KCNAB1 (Voltage-gated potassium channel subunit beta-1), Homo sapiens

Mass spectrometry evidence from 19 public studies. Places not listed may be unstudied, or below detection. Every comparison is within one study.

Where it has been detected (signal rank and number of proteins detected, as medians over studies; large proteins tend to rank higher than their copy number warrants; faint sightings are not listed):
* temporal artery  #1300 of 4200 (1 study)
* temporal cortex  #1700 of 5300 (1 study)
* occipital cortex  #1800 of 3800 (1 study)
* SEM cells  #2700 of 8100 (1 study)
* occipital artery  #2000 of 4200 (1 study)
* parietal cortex  #2000 of 3700 (1 study)
* OCI cells  #1800 of 2900 (1 study)
* Purkinje cells  #2000 of 3400 (1 study)
* CA1 region of hippocampus  #3000 of 5300 (1 study)
* prefrontal cortex  #3800 of 8500 (1 study)
* femoral artery  #2500 of 3600 (1 study)
* SW480 cells  #4000 of 7900 (1 study)
* SW620 cells  #4300 of 7900 (1 study)
* cerebral cortex  #3700 of 5500 (1 study)
* white matter  #4600 of 6900 (1 study)
* iPSC-derived macrophages  #5600 of 9100 (1 study)
* colorectal tumor  #6300 of 10000 (1 study)

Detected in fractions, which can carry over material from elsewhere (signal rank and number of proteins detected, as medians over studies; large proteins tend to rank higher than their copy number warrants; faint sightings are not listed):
* brain white matter, myelin  #630 of 4600 (1 study)

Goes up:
* in vitro differentiated human SGBS adipocytes | 10 µM TBBPS vs DMSO (4 days) | 2.1× (n=4)
* in vitro differentiated human SGBS adipocytes | 10 µM TCBPS vs DMSO (4 days) | 2.3× (n=4)
* PMA-differentiated human THP-1 macrophages | MVA infection (12 h) vs mock-infected (12 h) | 1.7× (n=2)
* PMA-differentiated human THP-1 macrophages | MVA infection with cytosine arabinoside (12 h) vs mock-infected (12 h) | 1.8× (n=2)

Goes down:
* human SH-SY5Y neuroblastoma cells | differentiation for 10 days vs undifferentiated, wild type | 2.2× (n=3)

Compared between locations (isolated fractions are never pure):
* Homo sapiens CD4+ T cells | nucleus vs cytosol, resting cells | 9.3× lower (n=3)
* Homo sapiens CD4+ T cells | membrane/organelle fraction vs cytosol, resting cells | 3.3× lower (n=3)